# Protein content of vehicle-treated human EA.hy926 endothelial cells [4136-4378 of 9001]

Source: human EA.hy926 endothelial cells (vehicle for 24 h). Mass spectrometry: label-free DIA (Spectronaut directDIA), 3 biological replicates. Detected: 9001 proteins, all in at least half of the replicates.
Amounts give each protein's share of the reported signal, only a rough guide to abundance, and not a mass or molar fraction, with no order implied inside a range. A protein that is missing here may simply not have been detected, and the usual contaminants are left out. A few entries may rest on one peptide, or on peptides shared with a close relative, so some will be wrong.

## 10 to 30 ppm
- Actin-related protein 2/3 complex subunit 1A (A0A1W2PNV4)
- Alpha-aminoadipic semialdehyde synthase, mitochondrial (AASS) [Q9UDR5]
- ATP-binding cassette sub-family B member 10, mitochondrial (ABCB10) [Q9NRK6]
- Putative protein-lysine deacylase ABHD14B (ABHD14B) [Q96IU4]
- Adrenocortical dysplasia protein homolog (ACD) [Q96AP0]
- Medium-chain acyl-CoA ligase ACSF2, mitochondrial (ACSF2) [Q96CM8]
- A-kinase anchor protein 8-like (AKAP8L) [Q9ULX6]
- A-kinase anchor protein 9 (AKAP9) [Q99996]
- Dol-P-Glc:Glc(2)Man(9)GlcNAc(2)-PP-Dol alpha-1,2-glucosyltransferase (ALG10) [Q5BKT4]
- UDP-N-acetylglucosamine transferase subunit ALG13 (ALG13) [Q9NP73]
- Anaphase-promoting complex subunit 5 (ANAPC5) [Q9UJX4]
- Ankyrin repeat and LEM domain-containing protein 2 (ANKLE2) [Q86XL3]
- Arf-GAP with Rho-GAP domain, ANK repeat and PH domain-containing protein 1 (ARAP1) [Q96P48]
- Armadillo repeat-containing protein 10 (ARMC10) [Q8N2F6]
- ASNSD1 upstream open reading frame protein (ASDURF) [L0R819]
- Histone chaperone ASF1B (ASF1B) [Q9NVP2]
- ATP synthase mitochondrial F1 complex assembly factor 1 (ATPAF1) [Q5TC12]
- Attractin (ATRN) [O75882]
- Methylglutaconyl-CoA hydratase, mitochondrial (AUH) [Q13825]
- cDNA FLJ53299, highly similar to Ectonucleoside triphosphate diphosphohydrolase 6 (B4DDM7)
- cDNA FLJ60581, highly similar to Rho/Rac guanine nucleotide exchange factor 2 (B4DJ49)
- Cytochrome b-245 light chain (B4DT46)
- cDNA FLJ58286, highly similar to Actin, cytoplasmic 2 (B4DVQ0)
- cDNA FLJ52405, highly similar to Myosin Ic (B7Z9C0)
- BAG family molecular chaperone regulator 5 (BAG5) [Q9UL15]
- Barrier-to-autointegration factor (BANF1) [O75531]
- B-cell CLL/lymphoma 7 protein family member C (BCL7C) [Q8WUZ0]
- Mitochondrial chaperone BCS1 (BCS1L) [Q9Y276]
- Beclin-1 (BECN1) [Q14457]
- Biogenesis of lysosome-related organelles complex 1 subunit 1 (BLOC1S1) [P78537]
- BRI3-binding protein (BRI3BP) [Q8WY22]
- BRO1 domain-containing protein BROX (BROX) [Q5VW32]
- UPF0461 protein C5orf24 (C5orf24) [Q7Z6I8]
- UPF0669 protein C6orf120 (C6orf120) [Q7Z4R8]
- Calcium homeostasis modulator protein 5 (CALHM5) [Q8N5C1]
- Calcium/calmodulin-dependent protein kinase type II subunit gamma (CAMK2G) [Q13555]
- Carnosine N-methyltransferase (CARNMT1) [Q8N4J0]
- Chromobox protein homolog 2 (CBX2) [Q14781]
- Cyclin-L1 (CCNL1) [Q9UK58]
- Macrosialin (CD68) [P34810]
- CD99 antigen (CD99) [P14209]
- Cdc42 effector protein 1 (CDC42EP1) [Q00587]
- Cdc42 effector protein 4 (CDC42EP4) [Q9H3Q1]
- Cysteine-rich DPF motif domain-containing protein 1 (CDPF1) [Q6NVV7]
- Serine/threonine-protein kinase Chk1 (CHEK1) [O14757]
- Corepressor interacting with RBPJ 1 (CIR1) [Q86X95]
- Calsyntenin-1 (CLSTN1) [O94985]
- Clathrin light chain A (CLTA) [P09496]
- CCR4-NOT transcription complex subunit 9 (CNOT9) [Q92600]
- Conserved oligomeric Golgi complex subunit 6 (COG6) [Q9Y2V7]
- Conserved oligomeric Golgi complex subunit 7 (COG7) [P83436]
- Cytochrome c oxidase assembly protein COX20, mitochondrial (COX20) [Q5RI15]
- Protein cramped-like (CRAMP1) [Q96RY5]
- CTP synthase 2 (CTPS2) [Q9NRF8]
- Cytochrome P450 27C1 (CYP27C1) [Q4G0S4]
- Diacylglycerol lipase-beta (DAGLB) [Q8NCG7]
- Death-associated protein 1 (DAP) [P51397]
- Discoidin, CUB and LCCL domain-containing protein 2 (DCBLD2) [Q96PD2]
- Dynactin subunit 6 (DCTN6) [O00399]
- Peroxisomal 2,4-dienoyl-CoA reductase [(3E)-enoyl-CoA-producing] (DECR2) [Q9NUI1]
- Rho GTPase-activating protein 7 (DLC1) [Q96QB1]
- DnaJ homolog subfamily B member 14 (DNAJB14) [Q8TBM8]
- 2-(3-amino-3-carboxypropyl)histidine synthase subunit 1 (DPH1) [Q9BZG8]
- Sister chromatid cohesion protein DCC1 (DSCC1) [Q9BVC3]
- Putative double homeobox protein 3 (DUX3) [Q96PT4]
- Cytoplasmic dynein 2 intermediate chain 2 (DYNC2I2) [Q96EX3]
- Protein ECT2 (ECT2) [Q9H8V3]
- ETS domain-containing protein Elk-3 (ELK3) [P41970]
- ER membrane protein complex subunit 9 (EMC9) [Q9Y3B6]
- Endonuclease G, mitochondrial (ENDOG) [Q14249]
- General transcription and DNA repair factor IIH helicase subunit XPD (ERCC2) [P18074]
- General transcription and DNA repair factor IIH helicase/translocase subunit XPB (ERCC3) [P19447]
- DNA repair endonuclease XPF (ERCC4) [A0A1W1GST9]
- Endoplasmic reticulum lectin 1 (ERLEC1) [Q96DZ1]
- cDNA FLJ58696, highly similar to Endoglin (F5GX88)
- Fatty acid-binding protein, adipocyte (FABP4) [P15090]
- Leucine repeat adapter protein 25 (FAM89B) [Q8N5H3]
- F-BAR and double SH3 domains protein 2 (FCHSD2) [O94868]
- Formin-binding protein 1 (FNBP1) [Q96RU3]
- Protein farnesyltransferase/geranylgeranyltransferase type-1 subunit alpha (FNTA) [P49354]
- Forkhead box protein J3 (FOXJ3) [Q9UPW0]
- FAD-dependent oxidoreductase domain-containing protein 1 (FOXRED1) [Q96CU9]
- Intron Large complex component GCFC2 (GCFC2) [P16383]
- Gem-associated protein 6 (GEMIN6) [Q8WXD5]
- ADP-ribosylation factor-binding protein GGA1 (GGA1) [Q9UJY5]
- mRNA export factor GLE1 (GLE1) [Q53GS7]
- Glycosyltransferase 8 domain-containing protein 1 (GLT8D1) [Q68CQ7]
- Golgin subfamily A member 7 (GOLGA7) [Q7Z5G4]
- G protein pathway suppressor 2 (GPS2) [Q13227]
- Growth factor receptor-bound protein 10 (GRB10) [Q13322]
- Histone H1t (H1-6) [P22492]
- Histone deacetylase 3 (HDAC3) [O15379]
- Probable helicase with zinc finger domain (HELZ) [P42694]
- E3 ubiquitin-protein ligase HERC2 (HERC2) [O95714]
- Homocysteine-responsive endoplasmic reticulum-resident ubiquitin-like domain member 2 protein (HERPUD2) [Q9BSE4]
- Huntingtin-interacting protein 1 (HIP1) [O00291]
- Serine protease HTRA2, mitochondrial (HTRA2) [O43464]
- Inositol polyphosphate 5-phosphatase K (INPP5K) [Q9BT40]
- Integrator complex subunit 10 (INTS10) [Q9NVR2]
- Integrator complex subunit 5 (INTS5) [Q6P9B9]
- Iron-responsive element-binding protein 2 (IREB2) [P48200]
- Influenza virus NS1A-binding protein (IVNS1ABP) [Q9Y6Y0]
- Katanin p60 ATPase-containing subunit A-like 1 (KATNAL1) [Q9BW62]
- BTB/POZ domain-containing adapter for CUL3-mediated RhoA degradation protein 3 (KCTD10) [Q9H3F6]
- KIAA0319 like (KIAA0319L) [A0A8V8TKK6]
- Kinesin-like protein KIF22 (KIF22) [Q14807]
- DNA/RNA-binding protein KIN17 (KIN) [O60870]
- Histone-lysine N-methyltransferase 2A (KMT2A) [Q03164]
- Kynurenine--oxoglutarate transaminase 3 (KYAT3) [Q6YP21]
- Lysosomal-associated transmembrane protein 4A (LAPTM4A) [Q15012]
- Galectin (LGALS8) [F6V2D4]
- Lysophosphatidylcholine acyltransferase 1 (LPCAT1) [Q8NF37]
- Protein LSM14 homolog A (LSM14A) [Q8ND56]
- Mitogen-activated protein kinase 14 (MAPK14) [L7RSM2]
- Microtubule-associated protein RP/EB family member 2 (MAPRE2) [Q15555]
- [F-actin]-monooxygenase MICAL2 (MICAL2) [O94851]
- [F-actin]-monooxygenase MICAL3 (MICAL3) [Q7RTP6]
- GATOR2 complex protein MIOS (MIOS) [Q9NXC5]
- Myeloid leukemia factor 2 (MLF2) [Q15773]
- Multiple myeloma tumor-associated protein 2 (MMTAG2) [Q9BU76]
- Adenylyltransferase and sulfurtransferase MOCS3 (MOCS3) [O95396]
- M-phase phosphoprotein 6 (MPHOSPH6) [Q99547]
- Mannose-6-phosphate isomerase (MPI) [P34949]
- Small ribosomal subunit protein uS11m (MRPS11) [P82912]
- Microtubule cross-linking factor 2 (MTCL2) [O94964]
- Transcription termination factor 3, mitochondrial (MTERF3) [Q96E29]
- Mitochondrial fission process protein 1 (MTFP1) [Q9UDX5]
- Neuron navigator 2 (NAV2) [Q8IVL1]
- Condensin-2 complex subunit G2 (NCAPG2) [Q86XI2]
- Nuclear receptor coactivator 7 (NCOA7) [Q8NI08]
- NADH-ubiquinone oxidoreductase chain 4 (ND4) [A0A023I905]
- NEDD4 family-interacting protein 1 (NDFIP1) [Q9BT67]
- NADH dehydrogenase [ubiquinone] 1 alpha subcomplex subunit 8 (NDUFA8) [P51970]
- NADH dehydrogenase [ubiquinone] 1 beta subcomplex subunit 9 (NDUFB9) [Q9Y6M9]
- NADH dehydrogenase [ubiquinone] 1 subunit C1, mitochondrial (NDUFC1) [O43677]
- NADH dehydrogenase [ubiquinone] 1 subunit C2 (NDUFC2) [O95298]
- Nuclear factor of activated T-cells 5 (NFAT5) [O94916]
- Nuclear transcription factor Y subunit beta (NFYB) [P25208]
- Neugrin (NGRN) [Q9NPE2]
- Nidogen-1 (NID1) [P14543]
- NmrA-like family domain-containing protein 1 (NMRAL1) [Q9HBL8]
- Nucleolar protein 12 (NOL12) [Q9UGY1]
- 5-cytosine rRNA methyltransferase NSUN4 (NSUN4) [Q96CB9]
- Origin recognition complex subunit 5 (ORC5) [O43913]
- Oxysterol-binding protein-related protein 9 (OSBPL9) [Q96SU4]
- Osteopetrosis-associated transmembrane protein 1 (OSTM1) [Q86WC4]
- Prolyl 3-hydroxylase 2 (P3H2) [Q8IVL5]
- Pantothenate kinase 2, mitochondrial (PANK2) [Q9BZ23]
- Protein mono-ADP-ribosyltransferase PARP14 (PARP14) [Q460N5]
- Peflin (PEF1) [Q9UBV8]
- Peroxisomal membrane protein 11B (PEX11B) [O96011]
- Protein PIGBOS1 (PIGBOS1) [A0A0B4J2F0]
- Phosphatidylinositol-4-phosphate 5-kinase type 1 alpha (PIP5K1A) [A6PW57]
- Polycystin-2 (PKD2) [Q13563]
- Pleckstrin homology domain-containing family F member 1 (PLEKHF1) [Q96S99]
- Paraneoplastic antigen Ma1 (PNMA1) [Q8ND90]
- GDP-fucose protein O-fucosyltransferase 2 (POFUT2) [Q9Y2G5]
- DNA polymerase alpha catalytic subunit (POLA1) [P09884]
- DNA-directed RNA polymerase III subunit RPC7 (POLR3G) [O15318]
- DNA-directed RNA polymerase III subunit RPC10 (POLR3K) [Q9Y2Y1]
- DNA-directed RNA polymerase, mitochondrial (POLRMT) [O00411]
- Ribonuclease P protein subunit p20 (POP7) [O75817]
- Peptidyl-prolyl cis-trans isomerase G (PPIG) [Q13427]
- Serine/threonine-protein kinase D2 (PRKD2) [Q9BZL6]
- Prion-like protein doppel (PRND) [Q9UKY0]
- Mitochondrial ribonuclease P catalytic subunit (PRORP) [O15091]
- Proteasome assembly chaperone 3 (PSMG3) [Q9BT73]
- Phosphatidylserine synthase 2 (PTDSS2) [Q9BVG9]
- Pseudouridine-5'-phosphatase (PUDP) [Q08623]
- Glutamyl-tRNA(Gln) amidotransferase subunit A, mitochondrial (QRSL1) [Q9H0R6]
- Rab GTPase-binding effector protein 1 (RABEP1) [Q15276]
- Rab5 GDP/GTP exchange factor (RABGEF1) [Q9UJ41]
- E3 ubiquitin-protein ligase RBBP6 (RBBP6) [Q7Z6E9]
- RanBP-type and C3HC4-type zinc finger-containing protein 1 (RBCK1) [Q9BYM8]
- CAAX prenyl protease 2 (RCE1) [Q9Y256]
- Retinol dehydrogenase 13 (RDH13) [Q8NBN7]
- RAB11 binding and LisH domain, coiled-coil and HEAT repeat containing (RELCH) [A0A2R8Y566]
- RAB7A-interacting MON1-CCZ1 complex subunit 1 (RIMOC1) [A6NDU8]
- Serine/threonine-protein kinase RIO1 (RIOK1) [Q9BRS2]
- Receptor-interacting serine/threonine-protein kinase 1 (RIPK1) [Q13546]
- E3 ubiquitin-protein ligase RNF113A (RNF113A) [O15541]
- E3 ubiquitin-protein ligase RNF126 (RNF126) [Q9BV68]
- E3 ubiquitin-protein ligase RNF167 (RNF167) [Q9H6Y7]
- Ribosomal RNA-processing protein 7 homolog A (RRP7A) [Q9Y3A4]
- Remodeling and spacing factor 1 (RSF1) [Q96T23]
- Retrotransposon Gag-like protein 8A (RTL8A) [Q9BWD3]
- Protein SCO1 homolog, mitochondrial (SCO1) [O75880]
- Protein SCO2 homolog, mitochondrial (SCO2) [O43819]
- Secernin-3 (SCRN3) [Q0VDG4]
- Selenide, water dikinase 2 (SEPHS2) [Q99611]
- NAD-dependent protein deacetylase sirtuin-3, mitochondrial (SIRT3) [Q9NTG7]
- Long-chain fatty acid transport protein 1 (SLC27A1) [Q6PCB7]
- Solute carrier family 38 member 10 (SLC38A10) [Q9HBR0]
- Solute carrier family 52, riboflavin transporter, member 2 (SLC52A2) [Q9HAB3]
- Sodium- and chloride-dependent taurine transporter (SLC6A6) [P31641]
- Telomerase-binding protein EST1A (SMG6) [Q86US8]
- Smad nuclear-interacting protein 1 (SNIP1) [Q8TAD8]
- Sorting nexin-4 (SNX4) [O95219]
- 28S rRNA (uridine-N(3))-methyltransferase (SPOUT1) [Q5T280]
- Serum response factor-binding protein 1 (SRFBP1) [Q8NEF9]
- Surfeit locus protein 6 (SURF6) [O75683]
- TBC1 domain family member 24 (TBC1D24) [Q9ULP9]
- Transcription factor 12 (TCF12) [Q99081]
- Teneurin-3 (TENM3) [Q9P273]
- Transforming growth factor-beta-induced protein ig-h3 (TGFBI) [Q15582]
- TGF-beta receptor type-2 (TGFBR2) [P37173]
- Thymidine kinase 2, mitochondrial (TK2) [O00142]
- Transducin-like enhancer protein 3 (TLE3) [Q04726]
- Transmembrane protein 185B (TMEM185B) [Q9H7F4]
- Transmembrane protein 201 (TMEM201) [Q5SNT2]
- Transmembrane protein 245 (TMEM245) [Q9H330]
- Transmembrane protein 87A (TMEM87A) [Q8NBN3]
- Transmembrane and ubiquitin-like domain-containing protein 1 (TMUB1) [Q9BVT8]
- Transmembrane and ubiquitin-like domain-containing protein 2 (TMUB2) [Q71RG4]
- Target of EGR1 protein 1 (TOE1) [Q96GM8]
- Torsin-1A-interacting protein 2 (TOR1AIP2) [Q8NFQ8]
- Thiopurine S-methyltransferase (TPMT) [P51580]
- Tumor protein p63-regulated gene 1-like protein (TPRG1L) [Q5T0D9]
- Tripartite motif-containing protein 3 (TRIM3) [O75382]
- E3 ubiquitin-protein ligase TRIM56 (TRIM56) [Q9BRZ2]
- tRNA (guanine(26)-N(2))-dimethyltransferase (TRMT1) [Q9NXH9]
- Tetratricopeptide repeat domain 17 (TTC17) [A0A994J3X0]
- Tetratricopeptide repeat protein 28 (TTC28) [Q96AY4]
- Thioredoxin reductase 2, mitochondrial (TXNRD2) [Q9NNW7]
- Upstream-binding protein 1 (UBP1) [Q9NZI7]
- Ubiquilin-2 (UBQLN2) [Q9UHD9]
- Ubiquitin-related modifier 1 (URM1) [Q9BTM9]
- ubiquitinyl hydrolase 1 (USP19) [A0A0A0MR08]
- UV radiation resistance-associated gene protein (UVRAG) [Q9P2Y5]
- Vacuolar protein sorting-associated protein 37A (VPS37A) [Q8NEZ2]
- Vam6/Vps39-like protein (VPS39) [Q96JC1]
- Vacuolar protein sorting-associated protein 51 homolog (VPS51) [Q9UID3]
- Vacuolar protein sorting-associated protein 53 homolog (VPS53) [Q5VIR6]
- Serine/threonine-protein kinase VRK2 (VRK2) [Q86Y07]
- Actin-binding protein WASF1 (WASF1) [Q92558]
- WD repeat-containing protein 75 (WDR75) [Q8IWA0]
- Exportin-4 (XPO4) [Q9C0E2]
- Transcription factor YY2 (YY2) [O15391]
- Zinc finger CCHC domain-containing protein 17 (ZCCHC17) [Q9NP64]
- Zinc finger CCHC domain-containing protein 3 (ZCCHC3) [Q9NUD5]
- Zinc finger protein 280C (ZNF280C) [Q8ND82]
- Zinc finger protein 618 (ZNF618) [Q5T7W0]
- Cytoplasmic 60S subunit biogenesis factor ZNF622 (ZNF622) [Q969S3]